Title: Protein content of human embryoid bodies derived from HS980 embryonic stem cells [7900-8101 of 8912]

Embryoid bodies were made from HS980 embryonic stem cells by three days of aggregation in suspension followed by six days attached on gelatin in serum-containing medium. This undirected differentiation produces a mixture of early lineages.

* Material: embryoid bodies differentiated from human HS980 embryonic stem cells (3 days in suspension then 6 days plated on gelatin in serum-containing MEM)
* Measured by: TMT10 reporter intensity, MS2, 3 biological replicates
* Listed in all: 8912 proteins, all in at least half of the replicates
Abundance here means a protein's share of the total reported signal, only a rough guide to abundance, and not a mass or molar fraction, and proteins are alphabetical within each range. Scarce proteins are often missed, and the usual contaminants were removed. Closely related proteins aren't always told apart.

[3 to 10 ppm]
symbol,protein_name
A0A1W2PRW1,
ABCB6,ATP-binding cassette sub-family B member 6
ACTMAP,Actin maturation protease
ACTR3B,Actin-related protein 3B
ADAM15,Disintegrin and metalloproteinase domain-containing protein 15
ADAMTS2,A disintegrin and metalloproteinase with thrombospondin motifs 2
ADAT2,tRNA-specific adenosine deaminase 2
ADGRG1,Adhesion G-protein coupled receptor G1
AEBP1,Adipocyte enhancer-binding protein 1
AGMAT,"Guanidino acid hydrolase, mitochondrial"
AHR,Aryl hydrocarbon receptor
AMBRA1,Activating molecule in BECN1-regulated autophagy protein 1
ANGPTL2,Angiopoietin-related protein 2
AP5S1,AP-5 complex subunit sigma-1
APBA3,Amyloid-beta A4 precursor protein-binding family A member 3
APLF,Aprataxin and PNK-like factor
APOBEC3B,DNA dC->dU-editing enzyme APOBEC-3B
ASTE1,Single-strand DNA endonuclease ASTE1
ATG101,Autophagy-related protein 101
ATP13A2,Polyamine-transporting ATPase 13A2
ATP8B2,Phospholipid-transporting ATPase ID
ATP9B,Probable phospholipid-transporting ATPase IIB
ATXN7L3,Ataxin-7-like protein 3
B3GLCT,"Beta-1,3-glucosyltransferase"
C1RL,Complement C1r subcomponent-like protein
C6orf47,Uncharacterized protein C6orf47
CADM3,Cell adhesion molecule 3
CALHM5,Calcium homeostasis modulator protein 5
CARD8,Caspase recruitment domain-containing protein 8
CCDC106,Coiled-coil domain-containing protein 106
CCDC32,Coiled-coil domain-containing protein 32
CENPO,Centromere protein O
CHCHD1,Small ribosomal subunit protein mS37
CHIC2,Cysteine-rich hydrophobic domain-containing protein 2
CHST7,Carbohydrate sulfotransferase 7
CKM,Creatine kinase M-type
CLDND1,Claudin domain-containing protein 1
CLEC11A,C-type lectin domain family 11 member A
CLGN,Calmegin
CLN3,Battenin
COQ4,"Ubiquinone biosynthesis protein COQ4 homolog, mitochondrial"
CREBZF,CREB/ATF bZIP transcription factor
CSF1,Macrophage colony-stimulating factor 1
CSNK1G1,Casein kinase I isoform gamma-1
DENND4B,DENN domain-containing protein 4B
DEPDC7,DEP domain-containing protein 7
DGAT1,Diacylglycerol O-acyltransferase 1
DGCR2,Integral membrane protein DGCR2/IDD
DNM1,Dynamin-1
DPYD,Dihydropyrimidine dehydrogenase [NADP(+)]
DTWD2,tRNA-uridine aminocarboxypropyltransferase 2
E2F6,Transcription factor E2F6
EIF2AK1,Eukaryotic translation initiation factor 2-alpha kinase 1
ELL2,RNA polymerase II elongation factor ELL2
ENDOG,"Endonuclease G, mitochondrial"
ERVMER34-1,Endogenous retroviral envelope protein HEMO
F10,Coagulation factor X
FAM161A,Protein FAM161A
FAM204A,Protein FAM204A
FAM219A,Protein FAM219A
FAM234B,Protein FAM234B
FAN1,Fanconi-associated nuclease 1
FANCF,Fanconi anemia group F protein
FASTKD3,"FAST kinase domain-containing protein 3, mitochondrial"
FBXL2,F-box/LRR-repeat protein 2
FBXO42,F-box only protein 42
FBXW8,F-box/WD repeat-containing protein 8
FCHSD2,F-BAR and double SH3 domains protein 2
FHOD3,FH1/FH2 domain-containing protein 3
FOSL2,Fos-related antigen 2
GALNT14,Polypeptide N-acetylgalactosaminyltransferase 14
GFOD2,Glucose-fructose oxidoreductase domain-containing protein 2
GNB5,Guanine nucleotide-binding protein subunit beta-5
GPC6,Glypican-6
GPN3,GPN-loop GTPase 3
HCLS1,Hematopoietic lineage cell-specific protein
HECW1,E3 ubiquitin-protein ligase HECW1
HELB,DNA helicase B
HEXIM2,Protein HEXIM2
HIPK1/HIPK2,Homeodomain-interacting protein kinase 1
HLA-B,"HLA class I histocompatibility antigen, B alpha chain"
HMBOX1,Homeobox-containing protein 1
IQCB1,IQ calmodulin-binding motif-containing protein 1
JMJD4,2-oxoglutarate and iron-dependent oxygenase JMJD4
JRK,Jerky protein homolog
JUNB,Transcription factor JunB
KAT6B,Histone acetyltransferase KAT6B
KAZN,Kazrin
KCNK5,Potassium channel subfamily K member 5
KCTD14,BTB/POZ domain-containing protein KCTD14
KCTD20,BTB/POZ domain-containing protein KCTD20
KIT,Mast/stem cell growth factor receptor Kit
KLC3,Kinesin light chain 3
KLF16,Krueppel-like factor 16
KLHL3,Kelch-like protein 3
KRBA1,Protein KRBA1
LEPROTL1,Leptin receptor overlapping transcript-like 1
LHPP,Phospholysine phosphohistidine inorganic pyrophosphate phosphatase
LOXL3,Lysyl oxidase homolog 3
LRRC8E,Volume-regulated anion channel subunit LRRC8E
LYSMD3,LysM and putative peptidoglycan-binding domain-containing protein 3
MAGEE1,Melanoma-associated antigen E1
MAMDC2,MAM domain-containing protein 2
MAP2K5,Dual specificity mitogen-activated protein kinase kinase 5
MAP7D2,MAP7 domain-containing protein 2
MAPK12,Mitogen-activated protein kinase 12
MAPKAPK5,MAP kinase-activated protein kinase 5
MCM8,DNA helicase MCM8
MFAP3,Microfibril-associated glycoprotein 3
MFSD5,Molybdate-anion transporter
MGAT5,"Alpha-1,6-mannosylglycoprotein 6-beta-N-acetylglucosaminyltransferase A"
MRAS,Ras-related protein M-Ras
MRGPRF,Mas-related G-protein coupled receptor member F
MTRF1L,"Peptide chain release factor 1-like, mitochondrial"
MUS81,Structure-specific endonuclease subunit MUS81
NAA20,N-alpha-acetyltransferase 20
NABP2,SOSS complex subunit B1
NAGPA,N-acetylglucosamine-1-phosphodiester alpha-N-acetylglucosaminidase
NFATC1,"Nuclear factor of activated T-cells, cytoplasmic 1"
NOG,Noggin
NPTX2,Neuronal pentraxin-2
NUDT14,Uridine diphosphate glucose pyrophosphatase NUDT14
OLFM2,Noelin-2
PCDH11X/PCDH11Y,Protocadherin-11 X-linked
PCDHA11/PCDHA12/PCDHA1/…,Protocadherin alpha-11
PCDHGA12,Protocadherin gamma-A12
PCSK9,Proprotein convertase subtilisin/kexin type 9
PDE3B,"cGMP-inhibited 3',5'-cyclic phosphodiesterase 3B"
PIAS2,E3 SUMO-protein ligase PIAS2
PIGB,"GPI alpha-1,2-mannosyltransferase 3"
PLA2G12A,Group XIIA secretory phospholipase A2
POLR1H,DNA-directed RNA polymerase I subunit RPA12
PPDPF,Pancreatic progenitor cell differentiation and proliferation factor
PRKD3,Serine/threonine-protein kinase D3
PRNP,Major prion protein
PYROXD1,Pyridine nucleotide-disulfide oxidoreductase domain-containing protein 1
RAC2,Ras-related C3 botulinum toxin substrate 2
RBL1,Retinoblastoma-like protein 1
REPS2,RalBP1-associated Eps domain-containing protein 2
RFX3,Transcription factor RFX3
RNASEH1,Ribonuclease H1
RNF145,RING finger protein 145
RNF187,E3 ubiquitin-protein ligase RNF187
RWDD2A,RWD domain-containing protein 2A
SAMD9,Sterile alpha motif domain-containing protein 9
SAMD9L,Sterile alpha motif domain-containing protein 9-like
SARG,Specifically androgen-regulated gene protein
SEPSECS,O-phosphoseryl-tRNA(Sec) selenium transferase
SERPINB5,Serpin B5
SERPINF1,Pigment epithelium-derived factor
SFMBT1,Scm-like with four MBT domains protein 1
SGCB,Beta-sarcoglycan
SGCD,Delta-sarcoglycan
SH2B1,SH2B adapter protein 1
SIRT7,NAD-dependent protein deacetylase sirtuin-7
SLC27A3,Long-chain fatty acid transport protein 3
SLC38A5,Sodium-coupled neutral amino acid transporter 5
SLC45A4,Solute carrier family 45 member 4
SP2,Transcription factor Sp2
SPAG1,Sperm-associated antigen 1
SPATA2,Spermatogenesis-associated protein 2
SPHK1,Sphingosine kinase 1
ST6GAL1,"Beta-galactoside alpha-2,6-sialyltransferase 1"
SUV39H2,Histone-lysine N-methyltransferase SUV39H2
TAF5L,TAF5-like RNA polymerase II p300/CBP-associated factor-associated factor 65 kDa subunit 5L
TAPBP,Tapasin
TATDN3,Deoxyribonuclease TATDN3
TEX30,Testis-expressed protein 30
TFPT,TCF3 fusion partner
TIMM29,Mitochondrial import inner membrane translocase subunit Tim29
TINF2,TERF1-interacting nuclear factor 2
TLCD3A,TLC domain-containing protein 3A
TMEM131L,Transmembrane protein 131-like
TMEM67,Meckelin
TRIT1,tRNA dimethylallyltransferase
TTC39B,Tetratricopeptide repeat protein 39B
TTL,Tubulin--tyrosine ligase
TULP3,Tubby-related protein 3
TUSC1,Tumor suppressor candidate gene 1 protein
TXNDC16,Thioredoxin domain-containing protein 16
UNC5C,Netrin receptor UNC5C
UPF3A,Regulator of nonsense transcripts 3A
UQCC4,Ubiquinol-cytochrome c reductase complex assembly factor 4
USP27X,Ubiquitin carboxyl-terminal hydrolase 27
USP54,Ubiquitin carboxyl-terminal hydrolase 54
VPS54,Vacuolar protein sorting-associated protein 54
WDR83,WD repeat domain-containing protein 83
ZBTB9,Zinc finger and BTB domain-containing protein 9
ZC3H3,Zinc finger CCCH domain-containing protein 3
ZGRF1,5'-3' DNA helicase ZGRF1
ZNF264,Zinc finger protein 264
ZNF362,Zinc finger protein 362
ZNF431,Zinc finger protein 431
ZNF444,Zinc finger protein 444
ZNF503,Zinc finger protein 503
ZNF589,Zinc finger protein 589
ZNF689,Zinc finger protein 689
ZNF69/ZNF439/ZNF440,Zinc finger protein 69
ZNF738,Zinc finger protein 738
ZNF777,Zinc finger protein 777
ZNF850,Zinc finger protein 850
ZNRF1,E3 ubiquitin-protein ligase ZNRF1